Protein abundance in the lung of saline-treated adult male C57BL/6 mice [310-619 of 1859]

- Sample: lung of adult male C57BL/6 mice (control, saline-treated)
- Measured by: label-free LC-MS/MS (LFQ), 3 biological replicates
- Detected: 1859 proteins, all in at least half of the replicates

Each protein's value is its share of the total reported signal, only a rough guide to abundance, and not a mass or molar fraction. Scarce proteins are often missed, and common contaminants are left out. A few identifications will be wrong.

- Large ribosomal subunit protein uL15 (Rpl27a) [P14115]; 0.044%
- Large ribosomal subunit protein uL5 (Rpl11) [Q9CXW4]; 0.044%
- ATP synthase peripheral stalk subunit OSCP, mitochondrial (Atp5po) [Q9DB20]; 0.044%
- Actin-related protein 2/3 complex subunit 2 (Arpc2) [Q9CVB6]; 0.043%
- Proteasome activator complex subunit 1 (Psme1) [P97371]; 0.043%
- Keratin, type I cytoskeletal 18 (Krt18) [P05784]; 0.043%
- Large ribosomal subunit protein eL20 (Rpl18a) [P62717]; 0.043%
- Vitamin D-binding protein (Gc) [P21614]; 0.043%
- Fibulin-5 (Fbln5) [Q9WVH9]; 0.043%
- Large ribosomal subunit protein uL3 (Rpl3) [P27659]; 0.043%
- NAD(P)H-hydrate epimerase (Naxe) [Q8K4Z3]; 0.043%
- Ras-related protein Rab-7a (Rab7a) [P51150]; 0.043%
- Dolichyl-diphosphooligosaccharide--protein glycosyltransferase subunit 1 (Rpn1) [Q91YQ5]; 0.043%
- Fatty acid-binding protein, adipocyte (Fabp4) [P04117]; 0.043%
- Eukaryotic initiation factor 4A-I (Eif4a1) [P60843]; 0.043%
- Neprilysin (Mme) [Q61391]; 0.043%
- Bisphosphoglycerate mutase (Bpgm) [P15327]; 0.043%
- Small ribosomal subunit protein uS5 (Rps2) [P25444]; 0.042%
- Calpain small subunit 1 (Capns1) [O88456]; 0.042%
- Solute carrier organic anion transporter family member 2A1 (Slco2a1) [Q9EPT5]; 0.042%
- Ras suppressor protein 1 (Rsu1) [Q01730]; 0.042%
- Glutathione S-transferase A4 (Gsta4) [P24472]; 0.042%
- Large ribosomal subunit protein uL30 (Rpl7) [P14148]; 0.042%
- Neutrophilic granule protein (Ngp) [O08692]; 0.042%
- NADPH--cytochrome P450 reductase (Por) [P37040]; 0.042%
- 3-ketoacyl-CoA thiolase, mitochondrial (Acaa2) [Q8BWT1]; 0.041%
- Actin-related protein 2 (Actr2) [P61161]; 0.041%
- Myosin-3 (Myh3) [P13541]; 0.041%
- Elongation factor 1-gamma (Eef1g) [Q9D8N0]; 0.041%
- ATP synthase F(1) complex subunit delta, mitochondrial (Atp5f1d) [Q9D3D9]; 0.041%
- LIM domain only 7 (Lmo7) [E9PYF4]; 0.041%
- Serine/arginine-rich splicing factor 3 (Srsf3) [P84104]; 0.04%
- Nucleolin (Ncl) [P09405]; 0.04%
- Choline transporter-like protein 2 (Slc44a2) [Q8BY89]; 0.04%
- Large ribosomal subunit protein uL11 (Rpl12) [P35979]; 0.04%
- Small ribosomal subunit protein eS19 (Rps19) [Q9CZX8]; 0.04%
- Hydroxyacyl-coenzyme A dehydrogenase, mitochondrial (Hadh) [Q61425]; 0.04%
- LIM and senescent cell antigen-like-containing domain protein 1 (Lims1) [Q99JW4]; 0.04%
- Periaxin (Prx) [O55103]; 0.04%
- LIM zinc-binding domain-containing Nebulette (Nebl) [Q9DC07]; 0.04%
- Poly(rC)-binding protein 1 (Pcbp1) [P60335]; 0.039%
- 14-3-3 protein eta (Ywhah) [P68510]; 0.039%
- Glutamine amidotransferase-like class 1 domain-containing protein 3, mitochondrial (Gatd3) [Q9D172]; 0.039%
- Large ribosomal subunit protein uL22 (Rpl17) [Q9CPR4]; 0.039%
- Ubiquitin-conjugating enzyme E2 N (Ube2n) [P61089]; 0.039%
- Large ribosomal subunit protein eL34 (Rpl34) [Q9D1R9]; 0.039%
- Small ribosomal subunit protein eS8 (Rps8) [P62242]; 0.039%
- Glutathione peroxidase 1 (Gpx1) [P11352]; 0.039%
- Aldehyde dehydrogenase X, mitochondrial (Aldh1b1) [Q9CZS1]; 0.039%
- ATP-citrate synthase (Acly) [Q91V92]; 0.039%
- Myosin regulatory light chain 2, atrial isoform (Myl7) [Q9QVP4]; 0.039%
- Aquaporin-5 (Aqp5) [Q9WTY4]; 0.039%
- Thrombomodulin (Thbd) [P15306]; 0.038%
- Calponin-1 (Cnn1) [Q08091]; 0.038%
- Fermitin family homolog 2 (Fermt2) [Q8CIB5]; 0.038%
- Histone H1.1 (H1-1) [P43275]; 0.038%
- Cysteine-rich protein 1 (Crip1) [P63254]; 0.038%
- Serine/threonine-protein phosphatase 2A 65 kDa regulatory subunit A alpha isoform (Ppp2r1a) [Q76MZ3]; 0.038%
- Plastin-2 (Lcp1) [Q61233]; 0.038%
- Tryptophan--tRNA ligase, cytoplasmic (Wars1) [P32921]; 0.037%
- Glutamate dehydrogenase 1, mitochondrial (Glud1) [P26443]; 0.037%
- Heat shock 70 kDa protein 12B (Hspa12b) [Q9CZJ2]; 0.037%
- Protein-glutamine gamma-glutamyltransferase 2 (Tgm2) [P21981]; 0.037%
- Plasmalemma vesicle-associated protein (Plvap) [Q91VC4]; 0.037%
- Coronin-1C (Coro1c) [Q9WUM4]; 0.037%
- Purine nucleoside phosphorylase (Pnp) [P23492]; 0.037%
- Septin-2 (Septin2) [P42208]; 0.037%
- T-complex protein 1 subunit delta (Cct4) [P80315]; 0.037%
- Talin-2 (Tln2) [Q71LX4]; 0.037%
- Superoxide dismutase [Mn], mitochondrial (Sod2) [P09671]; 0.036%
- Dihydrolipoyllysine-residue acetyltransferase component of pyruvate dehydrogenase complex, mitochondrial (Dlat) [Q8BMF4]; 0.036%
- Acyl-CoA-binding protein (Dbi) [P31786]; 0.036%
- Heterogeneous nuclear ribonucleoprotein M (Hnrnpm) [Q9D0E1]; 0.036%
- Beta-2-microglobulin (B2m) [P01887]; 0.036%
- Small ribosomal subunit protein eS27 (Rps27) [Q6ZWU9]; 0.036%
- Flavin reductase (NADPH) (Blvrb) [Q923D2]; 0.036%
- Serpin H1 (Serpinh1) [P19324]; 0.035%
- Succinate--CoA ligase [ADP/GDP-forming] subunit alpha, mitochondrial (Suclg1) [Q9WUM5]; 0.035%
- Acidic leucine-rich nuclear phosphoprotein 32 family member A (Anp32a) [O35381]; 0.035%
- F-actin cross-linking protein (Actn1) [A1BN54]; 0.035%
- Cytoglobin (Cygb) [Q9CX80]; 0.035%
- Glia maturation factor beta (Gmfb) [Q9CQI3]; 0.035%
- Adenosine 5'-monophosphoramidase HINT1 (Hint1) [P70349]; 0.035%
- Ras-related protein Rab-10 (Rab10) [P61027]; 0.035%
- Myosin-10 (Myh10) [Q61879]; 0.035%
- Receptor expression-enhancing protein 5 (Reep5) [Q60870]; 0.035%
- Cytosolic non-specific dipeptidase (Cndp2) [Q9D1A2]; 0.035%
- Myoglobin (Mb) [P04247]; 0.035%
- Actin-related protein 3 (Actr3) [Q99JY9]; 0.035%
- Cytochrome P450 2B10 (Cyp2b10) [P12791]; 0.035%
- Dynactin subunit 2 (Dctn2) [Q99KJ8]; 0.035%
- Unconventional myosin-Ib (Myo1b) [E9QNH6]; 0.035%
- Alcohol dehydrogenase class-3 (Adh5) [P28474]; 0.035%
- Splicing factor, proline- and glutamine-rich (Sfpq) [Q8VIJ6]; 0.035%
- Reticulon-3 (Rtn3) [Q9ES97]; 0.035%
- Isocitrate dehydrogenase [NAD] subunit alpha, mitochondrial (Idh3a) [Q9D6R2]; 0.035%
- Microtubule-associated protein 4 (Map4) [P27546]; 0.034%
- Large ribosomal subunit protein uL14 (Rpl23) [P62830]; 0.034%
- Dipeptidase 1 (Dpep1) [P31428]; 0.034%
- ADP-ribosylation factor 4 (Arf4) [P61750]; 0.034%
- Synaptophysin-like protein 1 (Sypl1) [O09117]; 0.034%
- Guanine nucleotide-binding protein G(I)/G(S)/G(O) subunit gamma-5 (Gng5) [Q80SZ7]; 0.034%
- B-cell receptor-associated protein 31 (Bcap31) [Q61335]; 0.033%
- Cytochrome c oxidase subunit NDUFA4 (Ndufa4) [Q62425]; 0.033%
- Cytochrome b-c1 complex subunit 2, mitochondrial (Uqcrc2) [Q9DB77]; 0.033%
- Calpain-2 catalytic subunit (Capn2) [O08529]; 0.033%
- Fatty acid-binding protein, heart (Fabp3) [P11404]; 0.033%
- Deoxynucleoside triphosphate triphosphohydrolase SAMHD1 (Samhd1) [Q60710]; 0.033%
- Decorin (Dcn) [P28654]; 0.033%
- Ras-related protein Rab-8B (Rab8b) [P61028]; 0.033%
- Copper transport protein ATOX1 (Atox1) [O08997]; 0.033%
- Phosphoglycerate mutase 1 (Pgam1) [Q9DBJ1]; 0.032%
- Neutrophil gelatinase-associated lipocalin (Lcn2) [P11672]; 0.032%
- Vacuolar protein sorting-associated protein 26A (Vps26a) [P40336]; 0.032%
- Proteasome subunit alpha type-2 (Psma2) [P49722]; 0.032%
- Cathepsin D (Ctsd) [P18242]; 0.032%
- T-complex protein 1 subunit theta (Cct8) [P42932]; 0.032%
- Small ribosomal subunit protein eS6 (Rps6) [P62754]; 0.032%
- Guanine nucleotide-binding protein G(q) subunit alpha (Gnaq) [P21279]; 0.032%
- Leukocyte surface antigen CD47 (Cd47) [Q61735]; 0.032%
- Protein Niban 2 (Niban2) [Q8R1F1]; 0.032%
- Transcriptional activator protein Pur-alpha (Pura) [P42669]; 0.032%
- Large ribosomal subunit protein eL22 (Rpl22) [P67984]; 0.032%
- Fumarate hydratase, mitochondrial (Fh) [P97807]; 0.031%
- Trifunctional enzyme subunit alpha, mitochondrial (Hadha) [Q8BMS1]; 0.031%
- Isocitrate dehydrogenase (Idh3b) [Q91VA7]; 0.031%
- Fibrinogen alpha chain (Fga) [E9PV24]; 0.031%
- 2-oxoglutarate dehydrogenase complex component E1 (Ogdh) [Q60597]; 0.031%
- Myosin light chain kinase, smooth muscle (Mylk) [Q6PDN3]; 0.031%
- Glycogen phosphorylase, brain form (Pygb) [Q8CI94]; 0.031%
- Aspartate--tRNA ligase, cytoplasmic (Dars1) [Q922B2]; 0.031%
- Ras-related protein Ral-B (Ralb) [Q9JIW9]; 0.031%
- Hsc70-interacting protein (St13) [Q99L47]; 0.031%
- Enoyl-CoA hydratase, mitochondrial (Echs1) [Q8BH95]; 0.031%
- Carbonic anhydrase 1 (Ca1) [P13634]; 0.031%
- Lysosome-associated membrane glycoprotein 1 (Lamp1) [P11438]; 0.031%
- Spectrin alpha chain, erythrocytic 1 (Spta1) [P08032]; 0.03%
- S-formylglutathione hydrolase (Esd) [Q9R0P3]; 0.03%
- Heterogeneous nuclear ribonucleoprotein A/B (Hnrnpab) [Q99020]; 0.03%
- Glucosidase 2 subunit beta (Prkcsh) [O08795]; 0.03%
- Actin-related protein 2/3 complex subunit 1B (Arpc1b) [Q9WV32]; 0.03%
- Proteasome subunit beta type-3 (Psmb3) [Q9R1P1]; 0.03%
- Kininogen-1 (Kng1) [O08677]; 0.03%
- Vesicle-associated membrane protein 3 (Vamp3/Vamp2) [P63024]; 0.03%
- NK13 (Serpinb6b) [O08804]; 0.029%
- Coronin-1B (Coro1b) [Q9WUM3]; 0.029%
- Non-selective voltage-gated ion channel VDAC3 (Vdac3) [Q60931]; 0.029%
- Elongation factor Tu, mitochondrial (Tufm) [Q8BFR5]; 0.029%
- Rho-related GTP-binding protein RhoG (Rhog) [P84096]; 0.029%
- Small ribosomal subunit protein uS12 (Rps23) [P62267]; 0.029%
- Catenin beta-1 (Ctnnb1) [Q02248]; 0.029%
- Large ribosomal subunit protein eL8 (Rpl7a) [P12970]; 0.029%
- Transcription elongation regulator 1 (Tcerg1) [Q8CGF7]; 0.029%
- 14-3-3 protein theta (Ywhaq) [P68254]; 0.029%
- Periostin (Postn) [Q62009]; 0.029%
- Adenosine kinase (Adk) [P55264]; 0.029%
- Sterol carrier protein 2 (Scp2) [P32020]; 0.029%
- Apolipoprotein A-II (Apoa2) [P09813]; 0.029%
- AP-2 complex subunit alpha-2 (Ap2a2) [P17427]; 0.028%
- Calcitonin gene-related peptide type 1 receptor (Calcrl) [Q9R1W5]; 0.028%
- Rab GDP dissociation inhibitor alpha (Gdi1) [P50396]; 0.028%
- Cytochrome c oxidase subunit 4 isoform 1, mitochondrial (Cox4i1) [P19783]; 0.028%
- Glycogenin-1 (Gyg1) [Q9R062]; 0.028%
- Lactoylglutathione lyase (Glo1) [Q9CPU0]; 0.028%
- Collagen, type VI, alpha 3 (Col6a3) [J3QQ16]; 0.028%
- Small ribosomal subunit protein uS7 (Rps5) [P97461]; 0.028%
- T-complex protein 1 subunit alpha (Tcp1) [P11983]; 0.028%
- Carbonyl reductase [NADPH] 1 (Cbr1) [P48758]; 0.028%
- Eukaryotic translation initiation factor 4H (Eif4h) [Q9WUK2]; 0.028%
- Large ribosomal subunit protein uL10 (Rplp0) [P14869]; 0.028%
- Proteasome subunit alpha type-1 (Psma1) [Q9R1P4]; 0.028%
- Thiosulfate sulfurtransferase (Tst) [P52196]; 0.028%
- Endophilin-B1 (Sh3glb1) [Q9JK48]; 0.028%
- Major vault protein (Mvp) [Q9EQK5]; 0.028%
- T-complex protein 1 subunit zeta (Cct6a) [P80317]; 0.028%
- T-complex protein 1 subunit gamma (Cct3) [P80318]; 0.028%
- Alpha-2-HS-glycoprotein (Ahsg) [P29699]; 0.028%
- Carbonic anhydrase 3 (Ca3) [P16015]; 0.028%
- Electron transfer flavoprotein subunit alpha, mitochondrial (Etfa) [Q99LC5]; 0.027%
- Unconventional myosin-Id (Myo1d) [Q5SYD0]; 0.027%
- Large ribosomal subunit protein eL27 (Rpl27) [P61358]; 0.027%
- Large ribosomal subunit protein uL4 (Rpl4) [Q9D8E6]; 0.027%
- Integrin alpha-1 (Itga1) [Q3V3R4]; 0.027%
- Zyxin (Zyx) [Q62523]; 0.027%
- PDZ and LIM domain protein 1 (Pdlim1) [O70400]; 0.027%
- Glutathione S-transferase theta-1 (Gstt1) [Q64471]; 0.027%
- Stress-induced-phosphoprotein 1 (Stip1) [Q60864]; 0.027%
- Adenosylhomocysteinase (Ahcy) [P50247]; 0.027%
- Adapter Sh3bgrl (Sh3bgrl) [Q9JJU8]; 0.027%
- Plastin-3 (Pls3) [Q99K51]; 0.027%
- Large ribosomal subunit protein uL6 (Rpl9) [P51410]; 0.027%
- Small ribosomal subunit protein eS28 (Rps28) [P62858]; 0.026%
- Serum paraoxonase/lactonase 3 (Pon3) [Q62087]; 0.026%
- Stress-70 protein, mitochondrial (Hspa9) [P38647]; 0.026%
- Protein phosphatase 3 catalytic subunit alpha (Ppp3ca) [P63328]; 0.026%
- cAMP-dependent protein kinase catalytic subunit alpha (Prkaca) [P05132]; 0.026%
- Calponin-2 (Cnn2) [Q08093]; 0.026%
- Thioredoxin domain-containing protein 17 (Txndc17) [Q9CQM5]; 0.026%
- Prolargin (Prelp) [Q9JK53]; 0.026%
- Chloride intracellular channel protein 3 (Clic3) [Q9D7P7]; 0.026%
- Succinate dehydrogenase [ubiquinone] flavoprotein subunit, mitochondrial (Sdha) [Q8K2B3]; 0.026%
- Large ribosomal subunit protein uL13 (Rpl13a) [P19253]; 0.026%
- Small nuclear ribonucleoprotein-associated protein N (Snrpn/Snrpb) [P63163]; 0.026%
- Ribonuclease inhibitor (Rnh1) [Q91VI7]; 0.026%
- Glutathione S-transferase P 1 (Gstp1/Gstp2) [P19157]; 0.026%
- GTPase IMAP family member 4 (Gimap4) [Q99JY3]; 0.026%
- Ornithine aminotransferase, mitochondrial (Oat) [P29758]; 0.026%
- GTPase HRas (Hras) [Q61411]; 0.026%
- Platelet endothelial cell adhesion molecule (Pecam1) [Q08481]; 0.025%
- Elongin-B (Elob) [P62869]; 0.025%
- Calumenin (Calu) [Q6XLQ8]; 0.025%
- Heterochromatin protein 1-binding protein 3 (Hp1bp3) [Q3TEA8]; 0.025%
- Protein 4.1 (Epb41) [P48193]; 0.025%
- Alpha-1-antitrypsin 1-2 (Serpina1b) [P22599]; 0.025%
- CD151 antigen (Cd151) [O35566]; 0.025%
- Small ribosomal subunit protein uS10 (Rps20) [P60867]; 0.025%
- Prohibitin-2 (Phb2) [O35129]; 0.025%
- Large ribosomal subunit protein uL23 (Rpl23a) [P62751]; 0.025%
- Junction plakoglobin (Jup) [Q02257]; 0.025%
- Succinate dehydrogenase [ubiquinone] iron-sulfur subunit, mitochondrial (Sdhb) [Q9CQA3]; 0.025%
- AP-2 complex subunit sigma (Ap2s1) [P62743]; 0.025%
- Large ribosomal subunit protein uL29 (Rpl35) [Q6ZWV7]; 0.025%
- Dynein light chain 2, cytoplasmic (Dynll2) [Q9D0M5]; 0.025%
- Myristoylated alanine-rich C-kinase substrate (Marcks) [P26645]; 0.024%
- AP-2 complex subunit mu (Ap2m1) [P84091]; 0.024%
- Ubiquitin-like modifier-activating enzyme 1 (Uba1) [Q02053]; 0.024%
- Membrane-associated progesterone receptor component 1 (Pgrmc1) [O55022]; 0.024%
- Dihydrolipoyl dehydrogenase, mitochondrial (Dld) [O08749]; 0.024%
- Protein S100-A10 (S100a10) [P08207]; 0.024%
- Small ribosomal subunit protein eS12 (Rps12) [P63323]; 0.024%
- Thioredoxin-dependent peroxide reductase, mitochondrial (Prdx3) [P20108]; 0.024%
- Small ribosomal subunit protein uS13 (Rps18) [P62270]; 0.024%
- Succinate--CoA ligase [ADP-forming] subunit beta, mitochondrial (Sucla2) [Q9Z2I9]; 0.024%
- Protein disulfide-isomerase A4 (Pdia4) [P08003]; 0.024%
- Chitinase-like protein 3 (Chil3) [O35744]; 0.024%
- Hepatoma-derived growth factor (Hdgf) [P51859]; 0.024%
- Fibrinogen beta chain (Fgb) [Q8K0E8]; 0.024%
- Sorcin (Sri) [Q6P069]; 0.024%
- Proteasome subunit alpha type-5 (Psma5) [Q9Z2U1]; 0.024%
- Cytochrome b-c1 complex subunit Rieske, mitochondrial (Uqcrfs1) [Q9CR68]; 0.024%
- Heterogeneous nuclear ribonucleoprotein A3 (Hnrnpa3) [Q8BG05]; 0.024%
- Cell surface glycoprotein MUC18 (Mcam) [Q8R2Y2]; 0.024%
- Delta(14)-sterol reductase LBR (Lbr) [Q3U9G9]; 0.024%
- 3-hydroxyacyl-CoA dehydrogenase type-2 (Hsd17b10) [O08756]; 0.023%
- Small nuclear ribonucleoprotein Sm D3 (Snrpd3) [P62320]; 0.023%
- 26S proteasome non-ATPase regulatory subunit 2 (Psmd2) [Q8VDM4]; 0.023%
- Amine oxidase [flavin-containing] A (Maoa) [Q64133]; 0.023%
- T-complex protein 1 subunit epsilon (Cct5) [P80316]; 0.023%
- GTP:AMP phosphotransferase AK3, mitochondrial (Ak3) [Q9WTP7]; 0.023%
- Tight junction protein 1 (Tjp1) [P39447]; 0.023%
- Alpha-centractin (Actr1a) [P61164]; 0.023%
- Antithrombin-III (Serpinc1) [P32261]; 0.023%
- Large ribosomal subunit protein uL18 (Rpl5) [P47962]; 0.023%
- Dual specificity protein phosphatase 3 (Dusp3) [Q9D7X3]; 0.023%
- Trifunctional enzyme subunit beta, mitochondrial (Hadhb) [Q99JY0]; 0.023%
- Tyrosine-protein kinase Lyn (Lyn) [P25911]; 0.023%
- Pro-cathepsin H (Ctsh) [P49935]; 0.023%
- Long-chain-fatty-acid--CoA ligase 1 (Acsl1) [P41216]; 0.023%
- Small ribosomal subunit protein RACK1 (Rack1) [P68040]; 0.023%
- Tropomodulin-3 (Tmod3) [Q9JHJ0]; 0.023%
- Fibrillin-1 (Fbn1) [Q61554]; 0.023%
- Complement C3 (C3) [P01027]; 0.023%
- Large ribosomal subunit protein P2 (Rplp2) [P99027]; 0.022%
- Galectin-3 (Lgals3) [P16110]; 0.022%
- Intercellular adhesion molecule 2 (Icam2) [P35330]; 0.022%
- Protein transport protein Sec61 subunit beta (Sec61b) [Q9CQS8]; 0.022%
- Histone-binding protein RBBP4 (Rbbp4/Rbbp7) [Q60972]; 0.022%
- Nesprin-2 (Syne2) [Q6ZWQ0]; 0.022%
- Vacuolar protein sorting-associated protein 35 (Vps35) [Q9EQH3]; 0.022%
- Catenin delta-1 (Ctnnd1) [P30999]; 0.022%
- Large ribosomal subunit protein eL30 (Rpl30) [P62889]; 0.022%
- Proteasome subunit alpha type-4 (Psma4) [Q9R1P0]; 0.022%
- PDZ and LIM domain protein 2 (Pdlim2) [Q8R1G6]; 0.022%
- aldose reductase (Akr1b10) [G5E895]; 0.022%
- Phosphoglucomutase-1 (Pgm1) [Q9D0F9]; 0.022%
- Ribose-phosphate pyrophosphokinase 2 (Prps2) [Q9CS42]; 0.022%
- Transmembrane emp24 domain-containing protein 10 (Tmed10) [Q9D1D4]; 0.022%
- Large ribosomal subunit protein eL24 (Rpl24) [Q8BP67]; 0.022%
- Aldehyde dehydrogenase family 3 member B1 (Aldh3b1) [Q80VQ0]; 0.022%
- Leukotriene A-4 hydrolase (Lta4h) [P24527]; 0.022%
- Band 4.1-like protein 2 (Epb41l2) [O70318]; 0.022%
- Junctional adhesion molecule A (F11r) [O88792]; 0.022%
- Calcium-binding protein 39 (Cab39) [Q06138]; 0.022%
- V-type proton ATPase catalytic subunit A (Atp6v1a) [P50516]; 0.022%
- Annexin A7 (Anxa7) [Q07076]; 0.022%
- Heterogeneous nuclear ribonucleoprotein Q (Syncrip) [Q7TMK9]; 0.022%
- Probable ATP-dependent RNA helicase DDX5 (Ddx5) [Q61656]; 0.022%
- Enoyl-CoA delta isomerase 1, mitochondrial (Eci1) [P42125]; 0.022%
- Troponin T, cardiac muscle (Tnnt2) [P50752]; 0.022%
- Serine/threonine-protein phosphatase 2A activator (Ptpa) [P58389]; 0.022%
- Clathrin light chain A (Clta) [O08585]; 0.022%
- TAR DNA-binding protein 43 (Tardbp) [Q921F2]; 0.021%
- CD166 antigen (Alcam) [Q61490]; 0.021%
- Proteasome subunit beta type-2 (Psmb2) [Q9R1P3]; 0.021%
- 26S proteasome regulatory subunit 7 (Psmc2) [P46471]; 0.021%
- Heterogeneous nuclear ribonucleoprotein U-like protein 2 (Hnrnpul2) [Q00PI9]; 0.021%
- Pyruvate carboxylase, mitochondrial (Pc) [Q05920]; 0.021%
- Prostaglandin E synthase 3 (Ptges3) [Q9R0Q7]; 0.021%
- Tubulin beta-2A chain (Tubb2a) [Q7TMM9]; 0.021%
- Large ribosomal subunit protein eL36 (Rpl36) [P47964]; 0.021%
- Aldehyde dehydrogenase, dimeric NADP-preferring (Aldh3a1) [P47739]; 0.021%
- NADP-dependent malic enzyme (Me1) [P06801]; 0.021%
- Cytochrome b-c1 complex subunit 9 (Uqcr10) [Q8R1I1]; 0.021%
- Dolichyl-diphosphooligosaccharide--protein glycosyltransferase 48 kDa subunit (Ddost) [O54734]; 0.021%
- Septin-4 (Septin4) [P28661]; 0.021%
- Poly(rC)-binding protein 2 (Pcbp2) [Q61990]; 0.021%
- Cytochrome b-c1 complex subunit 8 (Uqcrq) [Q9CQ69]; 0.021%
- Peptidyl-prolyl cis-trans isomerase FKBP1A (Fkbp1a) [P26883]; 0.021%
- Serine/threonine-protein phosphatase PP1-alpha catalytic subunit (Ppp1ca) [P62137]; 0.021%
- Tubulin alpha-4A chain (Tuba4a) [P68368]; 0.021%